Title: 2-Hydroxy-4-methylpentanoic acid

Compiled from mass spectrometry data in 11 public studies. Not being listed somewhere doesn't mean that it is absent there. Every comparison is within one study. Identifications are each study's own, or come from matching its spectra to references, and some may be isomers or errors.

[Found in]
larva (Danio rerio); 1 study
fibroblasts (Homo sapiens); 1 study
jejunum lumen (Homo sapiens); 1 study
intestinal lumen (Homo sapiens); 1 study
stool (Homo sapiens); 1 study
liver (Mus musculus); 1 study
cecum (Mus musculus with microbial community); 1 study
bone marrow-derived macrophages (Mus musculus); 1 study
fruit (Prunus armeniaca); 1 study
gut (microbial community with Mus musculus); 1 study
small intestine contents (microbial community with Mus musculus); 1 study
cecal contents (microbial community with Mus musculus); 1 study
feces (microbial community with Homo sapiens); 1 study

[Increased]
cecal contents of adult C57BL/6 mice; streptomycin treatment vs untreated: 3.6x (n=4)

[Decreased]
cecal contents of BALB/c mice colonized with a 14-member synthetic human gut microbiota; fiber-rich vs fiber-free diet, both colonized with 14SM: 1.6x (n=4)